**Methanococcus maripaludis ehbN (Energy conserving hydrogenase B large subunit)**

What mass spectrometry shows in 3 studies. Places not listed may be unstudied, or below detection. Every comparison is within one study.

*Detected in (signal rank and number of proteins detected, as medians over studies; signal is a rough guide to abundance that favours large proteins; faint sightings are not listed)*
* cultured cells [rank 390 of 730 (3 studies, 360 to 730)]
* cultured cells (Methanococcus maripaludis with Desulfovibrio vulgaris) [rank 1600 of 3000 (1 study)]

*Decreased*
* HR2 coculture sample 300 vs ancestral coculture [syntrophic coculture of Methanococcus maripaludis and Desulfovibrio vulgaris]: 2.1-fold (n=5)
* HR2 coculture sample 1000 vs ancestral coculture [syntrophic coculture of Methanococcus maripaludis and Desulfovibrio vulgaris]: 12-fold (n=5)